**rpsO (30S ribosomal protein S15), Rhizobium favelukesii [W6R5Y6]**

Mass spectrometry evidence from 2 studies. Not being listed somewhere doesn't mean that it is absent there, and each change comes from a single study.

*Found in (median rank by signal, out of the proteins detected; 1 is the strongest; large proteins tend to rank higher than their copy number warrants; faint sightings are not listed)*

  cultured cells  #140 of 3300 (1 study)

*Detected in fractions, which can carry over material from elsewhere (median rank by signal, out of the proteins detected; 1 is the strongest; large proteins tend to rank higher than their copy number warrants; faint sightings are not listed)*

  cultured cells, membranes  #160 of 2800 (1 study)
  cultured cells, cytosol  #190 of 1800 (1 study)